amyA (Cytoplasmic alpha-amylase), Escherichia coli

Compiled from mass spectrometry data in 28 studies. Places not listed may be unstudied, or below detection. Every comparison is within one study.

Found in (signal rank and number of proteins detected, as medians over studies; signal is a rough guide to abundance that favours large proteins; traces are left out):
• biofilm | rank 570 of 2100 (2 studies, 540 to 600)
• cultured cells | rank 900 of 2100 (25 studies, middle half 670 to 1200)
• cultured cells (Escherichia coli with Escherichia phage hildybeyeler) | rank 1100 of 2400 (1 study)

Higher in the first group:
• fur deletion vs wild type, anaerobic growth [uropathogenic Escherichia coli CFT073 cells grown in MOPS glucose minimal medium]: 1.6-fold (n=3)
• aerobic vs anaerobic growth, wild type [Escherichia coli K-12 MG1655 cells grown in MOPS glucose minimal medium]: 1.6-fold (n=3)

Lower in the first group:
• editing-deficient IleRS vs wild-type IleRS, both with clpB deletion and valine added [Escherichia coli K-12 cells]: 3.2-fold (n=4)
• editing-deficient IleRS vs wild-type IleRS, both with clpB deletion and norvaline added [Escherichia coli K-12 cells]: 1.7-fold (n=4)
• valine added vs no addition, editing-deficient IleRS with clpB deletion [Escherichia coli K-12 cells]: 2.6-fold (n=4)
• norvaline added vs no addition, editing-deficient IleRS with clpB deletion [Escherichia coli K-12 cells]: 1.7-fold (n=4); this study has 2 more such comparisons
• sdsR deletion vs wild type [Escherichia coli K-12 MG1655 cells grown in Gutnick minimal medium and nitrogen-starved for 24 h]: 1.5-fold (n=3)
• hfq deletion vs wild type [Escherichia coli K-12 MG1655 cells grown in Gutnick minimal medium and nitrogen-starved for 24 h]: 3.6-fold (n=3)
• evolved K4Me2 vs K4e parental strain, during mevalonate production [engineered formatotrophic Escherichia coli K4 strains carrying the mevalonate pathway plasmid]: quantified only in K4e parent (n=4)
• evolved K4Me2 vs K4e parental strain [engineered formatotrophic Escherichia coli K4 strains]: 3-fold (n=3)
• glucose plus casamino acids vs glucose only, strain LY177 [Escherichia coli cells grown in M9 minimal medium]: 1.6-fold (n=3)